== EIF3D (Eukaryotic translation initiation factor 3 subunit D) in Macaca fascicularis ==

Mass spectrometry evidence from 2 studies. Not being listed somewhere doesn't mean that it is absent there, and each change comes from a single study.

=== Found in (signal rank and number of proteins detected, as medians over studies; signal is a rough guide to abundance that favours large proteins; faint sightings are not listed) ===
liver: no. 1500 of 4300 (1 study)
cerebral cortex: no. 1900 of 5300 (1 study)
spinal cord: no. 1900 of 5200 (1 study)